# PSMC3 (26S proteasome regulatory subunit 6A) in Homo sapiens (entries 1 to 279 of 1116)

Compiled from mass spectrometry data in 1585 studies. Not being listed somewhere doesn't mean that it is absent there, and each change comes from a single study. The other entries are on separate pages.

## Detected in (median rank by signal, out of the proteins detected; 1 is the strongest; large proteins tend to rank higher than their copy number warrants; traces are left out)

- RC-K8 cells | no. 62 of 7800 (1 study)
- fibroblasts (Homo sapiens with human cytomegalovirus) | no. 130 of 6600 (1 study)
- LM2 cells | no. 150 of 7400 (1 study)
- NCI-H1568 cells | no. 150 of 7200 (1 study)
- mammary epithelial and breast cancer cell lines | no. 120 of 4300 (1 study)
- HFFF-TERT fibroblasts (Homo sapiens with Human betaherpesvirus 5) | no. 160 of 7000 (2 studies, 110 to 220)
- HFFF2 cells (Homo sapiens with Human betaherpesvirus 5) | no. 170 of 6800 (1 study)
- MRC-5 cells (Homo sapiens with Simian adenovirus Y25 with Severe acute respiratory syndrome coronavirus 2) | no. 160 of 5900 (1 study)
- urothelial cells | no. 180 of 7500 (1 study)
- urothelial cells (Homo sapiens with BK polyomavirus) | no. 180 of 7500 (1 study)
- urothelial tumor cells | no. 140 of 3700 (1 study)
- A549-hACE2 cells | no. 190 of 6700 (1 study)
- A549-hACE2 cells (Homo sapiens with Severe acute respiratory syndrome coronavirus 2) | no. 190 of 6700 (1 study)
- fibroblasts (Homo sapiens with Murine respirovirus) | no. 210 of 7300 (1 study)
- TIG-3 cells | no. 200 of 6700 (1 study)
- renal proximal tubular epithelial cells | no. 220 of 7500 (1 study)
- DAOY cells | no. 200 of 5900 (2 studies, 190 to 210)
- iPSC-derived neural cells | no. 240 of 8300 (1 study)
- luminal progenitor cells | no. 200 of 5800 (1 study)
- renal proximal tubular epithelial cells (Homo sapiens with BK polyomavirus) | no. 230 of 7500 (1 study)
- QBI-293 cells | no. 220 of 7000 (1 study)
- lung microvascular endothelial cells | no. 190 of 4600 (1 study)
- A549 cells (Homo sapiens with Simian adenovirus Y25 with Severe acute respiratory syndrome coronavirus 2) | no. 220 of 6400 (1 study)
- OCI-Ly1 cells | no. 260 of 7900 (1 study)
- iPSC-derived neuronal cells | no. 260 of 7600 (1 study)
- SNU-C5 cells (Homo sapiens with Escherichia coli) | no. 280 of 9100 (1 study)
- SNU-C5 cells | no. 260 of 8000 (1 study)
- VL-17A cells | no. 230 of 6100 (1 study)
- MFM223 and MDA-MB-231 cells | no. 260 of 6900 (1 study)
- osteosarcoma cells | no. 270 of 7100 (1 study)
- GP2d cells | no. 260 of 6200 (1 study)
- TEX cells | no. 270 of 6800 (1 study)
- dermal microvascular endothelial cells | no. 270 of 6700 (2 studies, 210 to 330)
- cortical organoids | no. 230 of 4800 (5 studies, 220 to 1000)
- lymphoma cell lines | no. 320 of 9100 (1 study)
- NCM460 cells | no. 130 of 1300 (1 study)
- MOLT-4 cells | no. 260 of 5600 (2 studies, 200 to 310)
- KMS-34 cells | no. 240 of 4700 (1 study)
- HK-2 cells (Homo sapiens with Severe acute respiratory syndrome coronavirus 2) | no. 230 of 4300 (1 study)
- JJN-3 cells | no. 320 of 8400 (1 study)
- NCI-H929 cells | no. 330 of 8500 (1 study)
- RT-112 cells | no. 180 of 2600 (2 studies, 130 to 230)
- 1321N1 cells | no. 370 of 11000 (1 study)
- hESC-derived organoids | no. 300 of 7200 (1 study)
- trophectoderm-like cells | no. 340 of 8600 (1 study)
- SW1990 cells | no. 310 of 7000 (1 study)
- HEK293A cells | no. 240 of 4400 (1 study)
- HaCaT cells (Homo sapiens with Human alphaherpesvirus 1) | no. 280 of 5800 (1 study)
- urothelial tumoroids | no. 230 of 3800 (1 study)
- HCA2 fibroblasts | no. 170 of 2000 (1 study)
- HUVEC-CS cells | no. 290 of 5900 (1 study)
- differentiated neural progenitor cells | no. 290 of 5900 (1 study)
- 293T cells (Homo sapiens with Severe acute respiratory syndrome coronavirus 2) | no. 330 of 7600 (1 study)
- EA.hy926 cells | no. 340 of 7900 (2 studies)
- MRC-5 cells | no. 230 of 3500 (3 studies, 180 to 650)
- cancer cell lines | no. 320 of 6900 (2 studies, 170 to 480)
- MD55A3 cells | no. 340 of 7700 (1 study)
- Hs 578T cells | no. 300 of 5600 (2 studies, 150 to 440)
- EGI-1 cells | no. 300 of 5800 (1 study)
- naive pluripotent stem cells | no. 260 of 4300 (1 study)
- MEL202 R625G-DEG cells | no. 360 of 7900 (1 study)
- SKOV3-IP1 cells | no. 320 of 6300 (1 study)
- T-REx-293 cells | no. 340 of 7100 (2 studies, 260 to 420)
- SW480 and SW620 cells | no. 250 of 3700 (1 study)
- 1BR3-hTERT cells | no. 360 of 7400 (1 study)
- HepAD38 cells | no. 280 of 4400 (1 study)
- A1847 cells | no. 280 of 4400 (1 study)
- HFFF2 cells | no. 340 of 6700 (1 study)
- OSU-CLL cells | no. 120 of 840 (1 study)
- H441 cells | no. 370 of 7600 (3 studies, 300 to 710)
- AC16 cells | no. 340 of 6500 (2 studies, 280 to 410)
- testis | no. 270 of 3900 (2 studies, 220 to 310)
- NB1 cells | no. 390 of 8300 (2 studies, 340 to 440)
- H1299 cells | no. 360 of 7300 (3 studies, 200 to 390)
- ERα-CALUX cells | no. 290 of 4700 (1 study)
- cartilage chondrocytes | no. 240 of 3100 (1 study)
- SCaBER cells | no. 320 of 5400 (1 study)
- GSC456 glioblastoma stem cells | no. 360 of 7000 (1 study)
- astrocytes (Homo sapiens with Severe acute respiratory syndrome coronavirus 2) | no. 320 of 5600 (1 study)
- Huh7 cells (Homo sapiens with SARS coronavirus) | no. 350 of 6500 (1 study)
- HFFF-TERT fibroblasts | no. 360 of 6900 (2 studies, 350 to 370)
- SNU-423 cells | no. 350 of 6600 (1 study)
- cholangiocytes | no. 380 of 7500 (1 study)
- giant cell tumor of bone cells | no. 370 of 7000 (1 study)
- Huh7 cells (Homo sapiens with Severe acute respiratory syndrome coronavirus 2) | no. 340 of 5900 (2 studies, 230 to 460)
- pluripotent stem cells | no. 340 of 5600 (1 study)
- HFFF-TERT fibroblasts (Homo sapiens with Vaccinia virus) | no. 370 of 6900 (2 studies, 370 to 380)
- HCT-15 cells | no. 340 of 5900 (2 studies, 330 to 360)
- Patu-T cells | no. 240 of 2800 (1 study)
- osteoblasts | no. 380 of 7100 (1 study)
- choroid plexus organoids | no. 360 of 6300 (1 study)
- Hep3B2.1-7 cells | no. 370 of 6600 (1 study)
- OV81.2 cells | no. 390 of 7200 (1 study)
- A673 cells | no. 360 of 5900 (2 studies, 270 to 440)
- LM3 cells | no. 340 of 5300 (1 study)
- BeWo b30 cells | no. 300 of 4000 (1 study)
- SK-N-SH cells (Homo sapiens with Severe acute respiratory syndrome coronavirus 2) | no. 320 of 4600 (1 study)
- A375R cells | no. 350 of 5600 (1 study)
- cerebral organoids | no. 350 of 5400 (9 studies, middle half 320 to 480)
- Ewing sarcoma xenograft tumors (Homo sapiens with Mus musculus) | no. 350 of 5600 (1 study)
- induced neurons | no. 360 of 5900 (5 studies, 290 to 520)
- A549 cells (Homo sapiens with Human adenovirus C serotype 5) | no. 360 of 5600 (1 study)
- placenta barrier model | no. 400 of 7000 (1 study)
- T47D cells | no. 320 of 4300 (8 studies, middle half 260 to 350)
- cervical squamous cell carcinoma cells | no. 390 of 6300 (1 study)
- cancer-associated fibroblasts | no. 400 of 6700 (2 studies, 260 to 540)
- LS180 cells | no. 510 of 11000 (1 study)
- SCC13 cells | no. 320 of 4400 (1 study)
- BT-474 cells | no. 380 of 5800 (4 studies, 150 to 660)
- NCI-H660 cells | no. 480 of 9500 (1 study)
- hTERT RPE-1 cells | no. 420 of 7100 (3 studies, 220 to 1600)
- SeAx cells | no. 290 of 3500 (1 study)
- colon cancer cells | no. 390 of 6100 (1 study)
- HFFF-TERT fibroblasts (Homo sapiens with human cytomegalovirus) | no. 380 of 5800 (1 study)
- pericytes (Homo sapiens with Severe acute respiratory syndrome coronavirus 2) | no. 400 of 6500 (1 study)
- retinal pigment epithelium | no. 430 of 7100 (1 study)
- MEG-01 cells | no. 430 of 7300 (2 studies, 300 to 560)
- OVCAR-8 cells | no. 400 of 6000 (3 studies, 390 to 610)
- KBM-7 cells | no. 440 of 7500 (1 study)
- iPSC-derived astrocytes (Homo sapiens with JC polyomavirus) | no. 440 of 7600 (1 study)
- low-grade serous ovarian carcinoma cell lines | no. 380 of 5500 (1 study)
- glioma stem cells | no. 430 of 7000 (3 studies, 340 to 930)
- OPM-2 cells | no. 460 of 8100 (1 study)
- tumor | no. 410 of 6200 (1 study)
- iPSC-derived midbrain progenitor cells | no. 420 of 6700 (1 study)
- LP-1 cells | no. 470 of 8100 (1 study)
- Calu-3 cells (Homo sapiens with Severe acute respiratory syndrome coronavirus 2) | no. 450 of 7400 (4 studies, 290 to 600)
- astrocytes (Homo sapiens with Human immunodeficiency virus 1 with Severe acute respiratory syndrome coronavirus 2) | no. 390 of 5600 (1 study)
- COR-L24 cells | no. 480 of 8500 (1 study)
- BT-549 cells | no. 400 of 5900 (4 studies, 140 to 640)
- NT2 cells | no. 410 of 6100 (2 studies, 400 to 410)
- A549 cells | no. 410 of 6200 (33 studies, middle half 340 to 580)
- Ramos cells | no. 350 of 4500 (5 studies, 330 to 540)
- THP-1 macrophages (Homo sapiens with Vaccinia virus) | no. 450 of 7200 (1 study)
- 293T cells | no. 380 of 5400 (2 studies, 340 to 430)
- HUVEC | no. 410 of 6000 (7 studies, 170 to 860)
- C-28/I2 cells | no. 330 of 3800 (1 study)
- U1 cells (Homo sapiens with Human immunodeficiency virus 1) | no. 430 of 6400 (1 study)
- U2OS cells | no. 370 of 4800 (20 studies, middle half 260 to 470)
- iPSC-derived neurons | no. 440 of 6800 (6 studies, 150 to 780)
- iPSC-derived endothelial cells | no. 440 of 6700 (1 study)
- coronary artery endothelial cells | no. 330 of 3900 (4 studies, 200 to 660)
- BJ fibroblasts | no. 270 of 2500 (1 study)
- ABC-1 cells | no. 310 of 3300 (1 study)
- induced pluripotent stem cells | no. 450 of 7000 (20 studies, middle half 340 to 550)
- Flp-In 293 cells | no. 470 of 7700 (1 study)
- HEK293 Flp-In cells | no. 500 of 8400 (1 study)
- patient-derived tumoroids | no. 440 of 6600 (1 study)
- breast cell lines | no. 260 of 2300 (1 study)
- SU.86.86 cells | no. 490 of 7900 (1 study)
- organotypic epidermis | no. 450 of 6700 (1 study)
- HAP1 cells | no. 460 of 7000 (12 studies, middle half 360 to 580)
- IMR-90 cells | no. 480 of 7500 (1 study)
- Huh7 cells (Homo sapiens with MERS coronavirus) | no. 460 of 6900 (1 study)
- Caco-2 cells (Homo sapiens with Severe acute respiratory syndrome coronavirus 2) | no. 400 of 5100 (4 studies, 140 to 520)
- kidney tubular epithelial cells | no. 540 of 9200 (1 study)
- MDA-MB-231-LM2 cells | no. 420 of 5600 (1 study)
- AMO-1 cells | no. 350 of 3900 (2 studies, 240 to 470)
- A549 cells (Homo sapiens with Influenza A virus) | no. 480 of 7100 (4 studies, 400 to 700)
- OECM-1 cells | no. 460 of 6700 (1 study)
- ovarian clear cell carcinoma cells | no. 440 of 6100 (1 study)
- SW1463 cells | no. 530 of 8600 (1 study)
- neural stem cells | no. 520 of 8400 (2 studies, 470 to 570)
- LX-2 cells | no. 490 of 7300 (2 studies, 260 to 720)
- K562 cells | no. 440 of 5800 (23 studies, middle half 320 to 690)
- MDA-MB-468 cells | no. 430 of 5600 (5 studies, 300 to 490)
- articular chondrocytes | no. 490 of 7200 (1 study)
- OVCAR-3 cells | no. 490 of 7300 (3 studies, 410 to 650)
- MNT-1 cells | no. 440 of 5800 (2 studies, 320 to 560)
- SH-SY5Y cells | no. 490 of 7100 (16 studies, middle half 390 to 710)
- 451Lu cells | no. 360 of 4000 (1 study)
- AC16 cells (Homo sapiens with Severe acute respiratory syndrome coronavirus 2) | no. 380 of 4400 (1 study)
- iPSC-derived retinal pigment epithelium | no. 500 of 7600 (1 study)
- pericytes (Homo sapiens with Human immunodeficiency virus 1 with Severe acute respiratory syndrome coronavirus 2) | no. 470 of 6500 (1 study)
- HFF-1 cells (Homo sapiens with Human betaherpesvirus 5) | no. 420 of 5100 (1 study)
- midbrain organoids | no. 390 of 4400 (2 studies, 350 to 420)
- prefrontal cortex | no. 540 of 8500 (1 study)
- embryonic stem cells | no. 490 of 7100 (6 studies, 250 to 760)
- A549 cells (Homo sapiens with Severe acute respiratory syndrome coronavirus 2) | no. 370 of 4100 (4 studies, 180 to 780)
- myospheres | no. 290 of 2500 (1 study)
- tumor pericytes | no. 440 of 5600 (1 study)
- Calu-3 cells | no. 510 of 7400 (2 studies, 320 to 690)
- iPS cells | no. 340 of 3400 (5 studies, 230 to 690)
- TT cells | no. 530 of 8100 (1 study)
- PSN1 cells | no. 560 of 8900 (1 study)
- cultured cancer cells | no. 540 of 8300 (1 study)
- BLM cells | no. 520 of 7700 (1 study)
- gastric cancer cell lines | no. 520 of 7500 (1 study)
- SUM159PT cells | no. 440 of 5600 (6 studies, 310 to 710)
- LN-229 cells | no. 270 of 2000 (2 studies, 190 to 340)
- SK-MEL-147 cells | no. 540 of 8000 (1 study)
- Purkinje cells | no. 350 of 3400 (1 study)
- endothelial colony forming cells | no. 550 of 8300 (1 study)
- H9 embryonic stem cells | no. 410 of 4600 (1 study)
- SK-MEL-239 cells | no. 410 of 4700 (1 study)
- Flp-In T-REx 293 cells | no. 550 of 8300 (1 study)
- bladder cancer cell lines | no. 420 of 4900 (1 study)
- pancreatic duct-like organoids | no. 440 of 5200 (2 studies, 350 to 530)
- iPSC-derived astrocytes | no. 500 of 6800 (4 studies, 290 to 700)
- WaGa cells (Homo sapiens with Merkel cell polyomavirus) | no. 390 of 4200 (1 study)
- KYSE-270 cells | no. 560 of 8300 (1 study)
- SW620 cells | no. 440 of 5000 (6 studies, 320 to 570)
- pancreatic cancer cell lines | no. 360 of 3500 (1 study)
- iPSC-derived cardiomyocyte differentiation culture | no. 410 of 4400 (1 study)
- intestinal epithelial cell monolayers | no. 460 of 5500 (1 study)
- RPMI-8226 cells | no. 430 of 4900 (3 studies, 240 to 560)
- neurons | no. 470 of 5800 (1 study)
- PeTa cells | no. 380 of 3700 (1 study)
- SW480 cells | no. 500 of 6500 (9 studies, middle half 350 to 530)
- pericytes | no. 500 of 6500 (1 study)
- Caco-2 cells | no. 420 of 4500 (7 studies, 200 to 800)
- SiHa cells (Homo sapiens with Human papillomavirus type 16) | no. 390 of 3900 (1 study)
- RPE1 cells | no. 340 of 3000 (6 studies, 220 to 500)
- PC-3 cells | no. 480 of 5800 (10 studies, middle half 330 to 670)
- MCF7 and T47D cells | no. 540 of 7400 (1 study)
- Panc 10.05 cells | no. 460 of 5500 (1 study)
- pancreatic stellate cells | no. 320 of 2600 (2 studies, 280 to 360)
- 143B cells | no. 420 of 4500 (1 study)
- U937 cells | no. 460 of 5400 (6 studies, 310 to 850)
- embryoid bodies | no. 540 of 7200 (1 study)
- UM-UC-3 cells | no. 410 of 4100 (2 studies, 220 to 600)
- A431/CCKBR cells | no. 380 of 3500 (1 study)
- coronary artery smooth muscle cells | no. 380 of 3600 (2 studies, 330 to 430)
- trophoblast stem cells | no. 460 of 5200 (2 studies, 340 to 580)
- Kasumi-1 cells | no. 430 of 4500 (3 studies, 270 to 680)
- A549 cells (Homo sapiens with Influenza B virus) | no. 470 of 5300 (1 study)
- T2 cells | no. 440 of 4700 (1 study)
- Ewing sarcoma cells | no. 550 of 7300 (1 study)
- RD cells (Homo sapiens with Enterovirus A71) | no. 330 of 2600 (1 study)
- SW1710 cells | no. 330 of 2500 (1 study)
- HepG2 cells | no. 500 of 5800 (21 studies, middle half 420 to 710)
- dentate gyrus | no. 460 of 4900 (1 study)
- PANC-1 and stellate cell co-culture | no. 310 of 2200 (1 study)
- iPSC-derived cardiac cells | no. 540 of 6800 (1 study)
- EBC-1 cells | no. 460 of 5000 (2 studies, 260 to 670)
- brainstem organoids | no. 360 of 3000 (1 study)
- brain endothelial cells | no. 610 of 8500 (1 study)
- mobilized peripheral blood CD34+ cells | no. 600 of 8300 (1 study)
- KG-1a cells | no. 510 of 6000 (1 study)
- A375 cells | no. 500 of 5600 (16 studies, middle half 360 to 650)
- MKL-1 cells (Homo sapiens with Merkel cell polyomavirus) | no. 420 of 3900 (1 study)
- mitral valve | no. 360 of 3000 (1 study)
- leukemic stem/progenitor cells | no. 590 of 7800 (1 study)
- bone marrow reticulocytes | no. 280 of 1700 (1 study)
- NCI-H1650 cells | no. 390 of 3300 (1 study)
- SET-2 cells | no. 510 of 5900 (1 study)
- SUIT-2.028 cells | no. 280 of 1700 (1 study)
- AsPC-1 cells | no. 420 of 4000 (3 studies, 400 to 780)
- VM-Cub-1 cells | no. 330 of 2400 (1 study)
- double-positive cells | no. 510 of 5800 (1 study)
- DKFZ-BT40 cells | no. 510 of 5600 (1 study)
- MCF7 cells | no. 440 of 4200 (36 studies, middle half 330 to 550)
- WM239A cells | no. 570 of 7200 (1 study)
- MDA-MB-231 cells | no. 440 of 4100 (40 studies, middle half 300 to 530)
- HEK293T cells | no. 470 of 4700 (50 studies, middle half 390 to 550)
- fibroblasts (Homo sapiens with Human betaherpesvirus 5) | no. 560 of 6900 (1 study)
- A549-ACE2 cells (Homo sapiens with Severe acute respiratory syndrome coronavirus 2) | no. 510 of 5700 (3 studies, 300 to 680)
- KG-1 cells | no. 530 of 6000 (1 study)
- RD cells | no. 600 of 7700 (2 studies, 420 to 780)
- trophectoderm stem cells | no. 380 of 3000 (1 study)
- MIA PaCa-2 cells | no. 490 of 5100 (13 studies, middle half 360 to 600)
- OKF6/TERT1 cells | no. 440 of 4100 (1 study)
- LS1034 cells | no. 610 of 7900 (1 study)
- DU145 cells | no. 540 of 6200 (2 studies, 490 to 600)
- HMy2.C1R cells | no. 610 of 7700 (1 study)
- Merkel cell carcinoma xenograft tumor (Homo sapiens with Mus musculus) | no. 710 of 11000 (1 study)
- Panc-1 cells | no. 520 of 5600 (8 studies, middle half 410 to 550)
- lung endothelial cells | no. 640 of 8500 (1 study)
- A431 cells | no. 540 of 6200 (4 studies, 510 to 760)
- skin organoid epidermis | no. 580 of 7100 (1 study)
- iPSC-derived myoblasts | no. 520 of 5700 (1 study)
- dermal lymphatic endothelial cells | no. 470 of 4600 (1 study)
- ARPE-19 cells | no. 560 of 6600 (2 studies, 500 to 630)
- tumor-associated macrophages | no. 470 of 4700 (2 studies, 410 to 540)
- CD4+CCR6+ T cells | no. 490 of 5000 (1 study)
- NCI-H838 cells | no. 390 of 3100 (1 study)
- H4 cells | no. 500 of 5100 (1 study)
- iPSC-derived podocytes | no. 410 of 3400 (1 study)
- A549-ACE2 cells | no. 530 of 5700 (3 studies, 290 to 600)